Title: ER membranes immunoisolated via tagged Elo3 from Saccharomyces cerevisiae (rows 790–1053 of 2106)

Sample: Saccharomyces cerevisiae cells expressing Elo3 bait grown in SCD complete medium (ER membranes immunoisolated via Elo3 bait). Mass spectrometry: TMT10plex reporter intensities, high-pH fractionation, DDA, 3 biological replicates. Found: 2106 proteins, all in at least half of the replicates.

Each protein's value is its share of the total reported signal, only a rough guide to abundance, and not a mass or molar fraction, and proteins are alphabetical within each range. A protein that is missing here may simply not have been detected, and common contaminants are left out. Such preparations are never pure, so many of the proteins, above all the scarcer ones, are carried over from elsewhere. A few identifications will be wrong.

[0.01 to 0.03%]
* AAC3
* AGP1
* AIM44
* AIM46
* ANR2
* APL2
* APL3
* APL5
* ASG1
* ASM4
* ATM1
* AVT3
* AVT5
* BEM3
* BET1
* BGL2
* BOI1
* BRE1
* BRE5
* BSD2
* BUD3
* BUD9
* BXI1
* BZZ1
* CAF40
* CBP6
* CCA1
* CCT2
* CCT6
* CDC28
* CDC42
* CET1
* CNE1
* COG3
* COG8
* COQ2
* COT1
* COX13
* COX5A
* COX9
* CPA1
* CPS1
* CSR1
* CTR9
* CWH41
* DBF2
* DBP9
* DFG10
* DJP1
* DOM34
* DRS1
* ECM16
* ECM3
* EMC10
* EMC5
* ENV9
* ERG2
* ERG28
* ERP5
* ERP6
* ESBP6
* EXO84
* FEN2
* FET3
* FMP42
* FMP45
* FRT1
* FUN26
* FZO1
* GAL11
* GCN2
* GEA2
* GGA1
* GGA2
* GLE1
* GMH1
* GRX2
* GRX7
* GSP1
* HGH1
* HOM3
* HRR25
* HSP78
* HSP82
* HXT3
* IDH2
* ILV1
* IMH1
* IMP2'
* INA22
* IRA2
* IRR1
* ISW1
* IZH3
* KAP95
* KCH1
* KEL1
* KIN2
* KIN4
* LHS1
* LPL1
* LSG1
* LTE1
* MCM5
* MCM6
* MCY1
* MEF1
* MEF2
* MET3
* MGR1
* MIC12
* MIC26
* MRL1
* MRPL31
* MSB2
* MSC3
* MSH6
* MSS116
* MSS51
* MTR4
* MYO4
* MYO5
* NAT1
* NBA1
* NDI1
* NMD2
* NOP10
* NOP14
* NOP9
* NOT3
* NPR1
* NTH1
* NUG1
* NUP159
* NUP188
* NUP53
* NUT1
* OAC1
* ODC2
* OMA1
* OSH3
* PAN3
* PBP1
* PCP1
* PDA1
* PEX17
* PEX2
* PEX3
* PGM1
* PHO81
* PIL1
* PLB2
* POL1
* POL2
* POL5
* PSK1
* PUF3
* QDR3
* RAD50
* RAT1
* RCF2
* RDH54
* RFC3
* RGR1
* RIA1
* RIF1
* RLI1
* ROK1
* RPL21A
* RPL23A
* RPT3
* RRM3
* RSC9
* RTF1
* RUP1
* RVS161
* SAC7
* SAM3
* SCJ1
* SCO1
* SCW4
* SEC15
* SEC2
* SEC27
* SEC31
* SEC39
* SEC8
* SED4
* SEN54
* SHE4
* SHO1
* SKG1
* SKI2
* SKI3
* SKN1
* SKY1
* SLA2
* SLG1
* SMY2
* SNF2
* SNG1
* SOG2
* SPB1
* SPT15
* SRF1
* SRP1
* SRP72
* SRY1
* SSD1
* SSH4
* SST2
* STE18
* STE20
* STE5
* SUA7
* SUR1
* SWI3
* SXM1
* SYP1
* TCD1
* TGL3
* TGL4
* THO2
* TIM11
* TIM18
* TNA1
* TOM22
* TOR1
* TPD3
* TPO4
* TRM3
* TRS23
* TUF1
* UBC7
* UBP10
* UBP3
* UBR1
* UFD2
* URA7
* VAM3
* VBA4
* VCX1
* VPH2
* VPS16
* VPS17
* VPS29
* VPS45
* VPS54
* YBL086C
* YDJ1
* YDL180W
* YGL117W
* YGR111W
* YIL067C
* YIL077C
* YIP4
* YKR018C
* YLR036C
* YLR419W
* YNL115C
* YPT11
* YRB2
* YRO2
* ZRT1